Secreted proteins in culture supernatant of methicillin-resistant Staphylococcus aureus (DMSO vehicle) [1-248 of 497]

Methicillin-resistant Staphylococcus aureus strain MRSA-1369 was grown for 18 hours in a chemically defined medium with the DMSO vehicle and no drug. Proteins in the filtered culture supernatant were precipitated and measured with isobaric tags. The supernatant holds the exoproteins S. aureus releases to colonise and damage host tissue, such as toxins, proteases, lipases and surface adhesins shed from the cell wall.

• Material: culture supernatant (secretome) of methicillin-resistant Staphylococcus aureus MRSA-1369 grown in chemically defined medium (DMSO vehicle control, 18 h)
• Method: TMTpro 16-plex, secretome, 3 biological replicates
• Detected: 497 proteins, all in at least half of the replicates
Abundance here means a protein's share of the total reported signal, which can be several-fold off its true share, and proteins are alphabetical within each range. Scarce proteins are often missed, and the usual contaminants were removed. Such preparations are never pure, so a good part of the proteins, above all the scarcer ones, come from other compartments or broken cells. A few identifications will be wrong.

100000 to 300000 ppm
gene	protein id	description
hyl	QPB87207_1	alpha-hemolysin
lip2	QPB86461_1	YSIRK domain-containing triacylglycerol lipase

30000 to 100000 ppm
gene name	accession	description
HUW68_05165	QPB87097_1	glucosaminidase domain-containing protein
lip1	QPB88746_1	YSIRK domain-containing triacylglycerol lipaseLip1

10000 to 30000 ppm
symbol	accession	description
HUW68_00520	QPB86247_1	phosphatidylinositol-specific phospholipase C
HUW68_02240	QPB88810_1	phenol-soluble modulin PSM-alpha-4
HUW68_02255	QPB88813_1	phenol-soluble modulin PSM-alpha-1
HUW68_04785	QPB87028_1	MAP domain-containing protein
HUW68_08970	QPB87824_1	trypsin-like peptidase domain-containing protein
isaA	QPB88639_1	lytic transglycosylase IsaA
ltaS	QPB86842_1	polyglycerol-phosphate lipoteichoic acid synthaseLtaS
lukF-PV	QPB88838_1	Panton-Valentine bi-component leukocidin subunitF
lukS-PV	QPB87536_1	Panton-Valentine bi-component leukocidin subunitS
scpA	QPB88006_1	cysteine protease staphopain A
splB	QPB87911_1	serine protease SplB
splF	QPB87906_1	serine protease SplF
sspB	QPB87091_1	cysteine protease staphopain B

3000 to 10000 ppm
gene	accession	protein
aaa	QPB86573_1	autolysin/adhesin Aaa
ahpC	QPB86516_1	peroxiredoxin
aur	QPB88714_1	zinc metalloproteinase aureolysin
eap	QPB88036_1	extracellular adherence protein Eap/Map
gap	QPB86898_1	type I glyceraldehyde-3-phosphate dehydrogenase
hlgB	QPB88491_1	bi-component gamma-hemolysin HlgAB/HlgCB subunitB
HUW68_01620	QPB86448_1	5'-nucleotidase, lipoprotein e(P4) family
HUW68_01950	QPB86509_1	PepSY domain-containing protein
HUW68_03250	QPB86732_1	hypothetical protein
HUW68_03770	QPB86832_1	DM13 domain-containing protein
HUW68_04215	QPB86916_1	thermonuclease family protein
HUW68_04425	QPB86957_1	DUF4888 domain-containing protein
HUW68_08110	QPB87660_1	penicillin-binding protein 2
HUW68_10755	QPB88113_1	delta-lysin family phenol-soluble modulin
HUW68_11715	QPB88278_1	MAP domain-containing protein
HUW68_12180	QPB88369_1	CHAP domain-containing protein
HUW68_12205	QPB88374_1	CHAP domain-containing protein
HUW68_14045	QPB88721_1	amidase domain-containing protein
isdA	QPB87174_1	LPXTG-anchored heme-scavenging protein IsdA
lukD	QPB87922_1	bi-component leukocidin LukED subunit D
lukE	QPB87923_1	bi-component leukocidin LukED subunit E
lukG	QPB88097_1	bi-component leukocidin LukGH subunit G
lukH	QPB88098_1	bi-component leukocidin LukGH subunit H
mecA	QPB86187_1	PBP2a family beta-lactam-resistant peptidoglycantranspeptidase MecA
sdrE	QPB86674_1	MSCRAMM family adhesin SdrE
seq	QPB86942_1	staphylococcal enterotoxin type Q
splA	QPB87912_1	serine protease SplA
splC	QPB87910_1	serine protease SplC
splD	QPB87909_1	serine protease SplD
splE	QPB87907_1	serine protease SplE

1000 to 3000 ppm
gene	accession	protein name
codY	QPB87298_1	GTP-sensing pleiotropic transcriptional regulatorCodY
ebpS	QPB87525_1	elastin-binding protein EbpS
gndA	QPB87618_1	NADP-dependent phosphogluconate dehydrogenase
hlgC	QPB88490_1	bi-component gamma-hemolysin HlgCB subunit C
HUW68_01940	QPB86507_1	toxin
HUW68_03380	QPB86756_1	metal ABC transporter substrate-binding protein
HUW68_03550	QPB86790_1	LysM peptidoglycan-binding domain-containingprotein
HUW68_04680	QPB87007_1	glycerophosphodiester phosphodiesterase
HUW68_05180	QPB87100_1	polyisoprenyl-teichoic acid--peptidoglycanteichoic acid transferase
HUW68_05215	QPB87107_1	DUF5011 domain-containing protein
HUW68_05785	QPB87219_1	beta-class phenol-soluble modulin
HUW68_06040	QPB87267_1	50S ribosomal protein L28
HUW68_06215	QPB87302_1	elongation factor Ts
HUW68_06675	QPB88833_1	CAP domain-containing protein
HUW68_09625	QPB87936_1	foldase
HUW68_11590	QPB88254_1	Asp23/Gls24 family envelope stress responseprotein
HUW68_13480	QPB88611_1	CHAP domain-containing protein
isdC	QPB87175_1	heme uptake protein IsdC
mreC	QPB87751_1	rod shape-determining protein MreC
rplF	QPB88305_1	50S ribosomal protein L6
sdrC	QPB86672_1	MSCRAMM family adhesin SdrC
sek	QPB86941_1	staphylococcal enterotoxin type K
traP	QPB87930_1	signal transduction protein TRAP
tuf	QPB86659_1	elongation factor Tu

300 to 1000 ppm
symbol	accession	protein
acnA	QPB87396_1	aconitate hydratase AcnA
adcA	QPB88474_1	zinc ABC transporter substrate-bindinglipoprotein AdcA
adsA	QPB86181_1	LPXTG-anchored adenosine synthase AdsA
clfA	QPB86912_1	MSCRAMM family adhesin clumping factor ClfA
clfB	QPB88706_1	MSCRAMM family adhesin clumping factor ClfB
cntA	QPB88540_1	staphylopine-dependent metal ABC transportersubstrate-binding protein CntA
deoD	QPB88213_1	purine-nucleoside phosphorylase
dnaK	QPB87686_1	molecular chaperone DnaK
efp	QPB87636_1	elongation factor P
emp	QPB86914_1	extracellular matrix protein-binding adhesin Emp
folD	QPB87108_1	bifunctional methylenetetrahydrofolate
glnA	QPB87351_1	type I glutamate--ammonia ligase
greA	QPB87713_1	transcription elongation factor GreA
groES	QPB88108_1	co-chaperone GroES
hchA	QPB86662_1	protein deglycase HchA
hlgA	QPB88876_1	bi-component gamma-hemolysin HlgAB subunit A
HUW68_00115	QPB86179_1	two-component system regulatory protein YycI
HUW68_00405	QPB86228_1	DUF1541 domain-containing protein
HUW68_01070	QPB86342_1	peptide ABC transporter substrate-bindingprotein
HUW68_01465	QPB86418_1	CHAP domain-containing protein
HUW68_01915	QPB86504_1	30S ribosomal protein S6
HUW68_02900	QPB86665_1	branched-chain amino acid aminotransferase
HUW68_04120	QPB86900_1	triose-phosphate isomerase
HUW68_04330	QPB86939_1	MetQ/NlpA family ABC transportersubstrate-binding protein
HUW68_04430	QPB86958_1	CsbD family protein
HUW68_04695	QPB87010_1	glucose-6-phosphate isomerase
HUW68_05255	QPB87115_1	amidophosphoribosyltransferase
HUW68_05260	QPB87116_1	phosphoribosylformylglycinamidine cyclo-ligase
HUW68_05365	QPB87137_1	YkyA family protein
HUW68_05560	QPB87176_1	heme ABC transporter permease
HUW68_06815	QPB87411_1	M42 family metallopeptidase
HUW68_07100	QPB87465_1	S41 family peptidase
HUW68_08860	QPB87803_1	aminopeptidase P family protein
HUW68_08875	QPB87806_1	universal stress protein
HUW68_08995	QPB87829_1	formate--tetrahydrofolate ligase
HUW68_09035	QPB87837_1	hypothetical protein
HUW68_09250	QPB87878_1	transaldolase
HUW68_10340	QPB88040_1	chemotaxis-inhibiting protein CHIPS
HUW68_10740	QPB88110_1	hypothetical protein
HUW68_11185	QPB88190_1	serine hydroxymethyltransferase
HUW68_11220	QPB88196_1	type B 50S ribosomal protein L31
HUW68_11555	QPB88248_1	ABC transporter substrate-binding protein
HUW68_11825	QPB88299_1	adenylate kinase
HUW68_12240	QPB88381_1	LCP family protein
HUW68_12545	QPB88439_1	hypothetical protein
HUW68_12785	QPB88483_1	transporter substrate-binding domain-containingprotein
HUW68_13805	QPB88673_1	fructose bisphosphate aldolase
lytM	QPB86411_1	glycine-glycine endopeptidase LytM
pepF	QPB87046_1	oligoendopeptidase F
pfkA	QPB87794_1	6-phosphofructokinase
pknB	QPB87263_1	serine/threonine protein kinase Stk1
pta	QPB86698_1	phosphate acetyltransferase
ptsP	QPB87128_1	phosphoenolpyruvate--protein phosphotransferase
purQ	QPB87113_1	phosphoribosylformylglycinamidine synthase I
QPB86612_1	QPB86612_1	50S ribosomal protein L25/general stress proteinCtc
raiA	QPB86877_1	ribosome-associated translation inhibitor RaiA
rplC	QPB88319_1	50S ribosomal protein L3
rplI	QPB86173_1	50S ribosomal protein L9
rplK	QPB86649_1	50S ribosomal protein L11
rplM	QPB88288_1	50S ribosomal protein L13
rplN	QPB88310_1	50S ribosomal protein L14
rplO	QPB88301_1	50S ribosomal protein L15
rplQ	QPB88293_1	50S ribosomal protein L17
rplR	QPB88304_1	50S ribosomal protein L18
rpmA	QPB87747_1	50S ribosomal protein L27
rpmD	QPB88302_1	50S ribosomal protein L30
rpsL	QPB86656_1	30S ribosomal protein S12
rpsS	QPB88315_1	30S ribosomal protein S19
sak	QPB88041_1	staphylokinase
sasA	QPB88731_1	serine-rich repeat glycoprotein adhesin SasA
sasD	QPB86282_1	cell-wall-anchored protein SasD
sbi	QPB88489_1	immunoglobulin-binding protein Sbi
sdrD	QPB86673_1	MSCRAMM family adhesin SdrD
serS	QPB86167_1	serine--tRNA ligase
sirA	QPB86263_1	staphyloferrin B ABC transportersubstrate-binding protein SirA
tkt	QPB87389_1	transketolase
trxA	QPB87189_1	thioredoxin
trxB	QPB86890_1	thioredoxin-disulfide reductase

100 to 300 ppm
gene name	protein id	protein
ALDOA	P00883	Fructose-bisphosphate aldolase A
bcp	QPB87959_1	thioredoxin-dependent thiol peroxidase
clpP	QPB86894_1	ATP-dependent Clp endopeptidase proteolyticsubunit ClpP
esaA	QPB86420_1	type VII secretion protein EsaA
fabZ	QPB88176_1	3-hydroxyacyl-ACP dehydratase FabZ
frr	QPB87304_1	ribosome recycling factor
ftsL	QPB87226_1	cell division protein FtsL
gcvPB	QPB87642_1	aminomethyl-transferring glycine dehydrogenasesubunit GcvPB
gmpC	QPB86572_1	dipeptide ABC transporterglycylmethionine-binding lipoprotein
guaB	QPB86525_1	IMP dehydrogenase
hemC	QPB87766_1	hydroxymethylbilane synthase
HUW68_00085	QPB86175_1	adenylosuccinate synthase
HUW68_00360	QPB86220_1	lysophospholipase
HUW68_00710	QPB86281_1	superoxide dismutase
HUW68_00765	QPB86291_1	DNA-binding protein
HUW68_00895	QPB86311_1	aldehyde dehydrogenase family protein
HUW68_00940	QPB86320_1	NAD-dependent formate dehydrogenase
HUW68_01315	QPB86389_1	D-ribitol-5-phosphate cytidylyltransferase
HUW68_02015	QPB86520_1	hypothetical protein
HUW68_02025	QPB86522_1	general stress protein
HUW68_02115	QPB86540_1	superantigen-like protein SSL7
HUW68_02750	QPB86637_1	ATP-dependent Clp protease ATP-binding subunit
HUW68_02765	QPB86640_1	glutamate--tRNA ligase
HUW68_03060	QPB86697_1	heme-dependent peroxidase
HUW68_03285	QPB86737_1	cystatin-like fold lipoprotein
HUW68_03640	QPB86806_1	hypothetical protein
HUW68_03710	QPB86820_1	hypothetical protein
HUW68_04115	QPB86899_1	phosphoglycerate kinase
HUW68_04125	QPB86901_1	2,3-bisphosphoglycerate-independentphosphoglycerate mutase
HUW68_04220	QPB86917_1	cold-shock protein
HUW68_04235	QPB86920_1	hypothetical protein
HUW68_04405	QPB86954_1	phage capsid protein
HUW68_04655	QPB87002_1	peptidylprolyl isomerase
HUW68_04780	QPB87027_1	YbhB/YbcL family Raf kinase inhibitor-likeprotein
HUW68_04795	QPB87030_1	ketoacyl-ACP synthase III
HUW68_04950	QPB87060_1	2'-5' RNA ligase family protein
HUW68_04985	QPB87065_1	trypsin-like peptidase domain-containing protein
HUW68_05315	QPB87127_1	phosphocarrier protein HPr
HUW68_05350	QPB87134_1	DNA-dependent RNA polymerase auxiliary subunitepsilon family protein
HUW68_05360	QPB87136_1	peptide deformylase
HUW68_05380	QPB87140_1	2-oxo acid dehydrogenase subunit E2
HUW68_05740	QPB87211_1	superantigen-like protein SSL13
HUW68_06995	QPB87446_1	cold-shock protein
HUW68_07795	QPB87598_1	DUF1672 domain-containing protein
HUW68_08085	QPB87655_1	ROK family glucokinase
HUW68_08465	QPB87728_1	CsbD family protein
HUW68_08690	QPB87771_1	trigger factor
HUW68_08855	QPB87802_1	metal-dependent hydrolase
HUW68_08940	QPB87818_1	alanine--glyoxylate aminotransferase familyprotein
HUW68_09105	QPB87850_1	YtxH domain-containing protein
HUW68_09135	QPB87856_1	leucine--tRNA ligase
HUW68_09285	QPB87883_1	methionine adenosyltransferase
HUW68_09455	QPB87913_1	DUF4888 domain-containing protein
HUW68_09615	QPB87934_1	YtxH domain-containing protein
HUW68_09695	QPB87950_1	glucosamine-6-phosphate isomerase
HUW68_09965	QPB87972_1	type 1 glutamine amidotransferase
HUW68_10120	QPB88000_1	CamS family sex pheromone protein
HUW68_10175	QPB88011_1	nicotinate phosphoribosyltransferase
HUW68_10225	QPB88021_1	lactonase family protein
HUW68_10265	QPB88027_1	thioredoxin family protein
HUW68_10510	QPB88069_1	dUTP pyrophosphatase
HUW68_11230	QPB88198_1	aldehyde dehydrogenase family protein
HUW68_11245	QPB88200_1	fructose-bisphosphate aldolase
HUW68_11380	QPB88225_1	Cof-type HAD-IIB family hydrolase
HUW68_11425	QPB88232_1	YbbR-like domain-containing protein
HUW68_11535	QPB88244_1	hypothetical protein
HUW68_12110	QPB88355_1	ABC transporter substrate-binding protein
HUW68_13505	QPB88616_1	hydroxymethylglutaryl-CoA synthase
HUW68_13785	QPB88669_1	L-lactate dehydrogenase
HUW68_14040	QPB88720_1	YhgE/Pip domain-containing protein
HUW68_14260	QPB88761_1	polyisoprenoid-binding protein
infC	QPB87777_1	translation initiation factor IF-3
isdB	QPB87173_1	heme uptake protein IsdB
lepB	QPB87013_1	signal peptidase I
lpdA	QPB87141_1	dihydrolipoyl dehydrogenase
lpl10	QPB88808_1	tandem-type lipoprotein Lpl10
map	QPB87983_1	type I methionyl aminopeptidase
mqo	QPB88674_1	malate dehydrogenase (quinone)
nagA	QPB86825_1	N-acetylglucosamine-6-phosphate deacetylase
nusG	QPB86648_1	transcription termination/antitermination proteinNusG
pruA	QPB88625_1	L-glutamate gamma-semialdehyde dehydrogenase
purE	QPB87109_1	5-(carboxyamino)imidazole ribonucleotide mutase
purS	QPB87112_1	phosphoribosylformylglycinamidine synthasesubunit PurS
qoxA	QPB87105_1	cytochrome aa3 quinol oxidase subunit II
rplA	QPB86650_1	50S ribosomal protein L1
rplL	QPB86652_1	50S ribosomal protein L7/L12
rplU	QPB87749_1	50S ribosomal protein L21
rplV	QPB88314_1	50S ribosomal protein L22
rplX	QPB88309_1	50S ribosomal protein L24
rpsA	QPB87518_1	30S ribosomal protein S1
rpsC	QPB88313_1	30S ribosomal protein S3
rpsE	QPB88303_1	30S ribosomal protein S5
rpsH	QPB88306_1	30S ribosomal protein S8
rpsJ	QPB88320_1	30S ribosomal protein S10
rpsK	QPB88295_1	30S ribosomal protein S11
rpsP	QPB87281_1	30S ribosomal protein S16
sceD	QPB88173_1	lytic transglycosylase SceD
srrA	QPB87600_1	two-component system response regulator SrrA
sucD	QPB87289_1	succinate--CoA ligase subunit alpha

Alpha-hemolysin and the lipase Lip2 lead the list, followed by a glucosaminidase-domain protein and the lipase Lip1. Proteases come next at lower shares: the staphopains, aureolysin and the SplA–F serine proteases. Pore-forming leukocidins (Panton-Valentine LukF-PV/LukS-PV, LukGH, LukED, gamma-hemolysin) and phenol-soluble modulins are also present, while cytoplasmic enzymes such as glyceraldehyde-3-phosphate dehydrogenase appear only at low levels, likely from some cell lysis or non-classical export. Values are percentage shares of the total signal, not absolute amounts.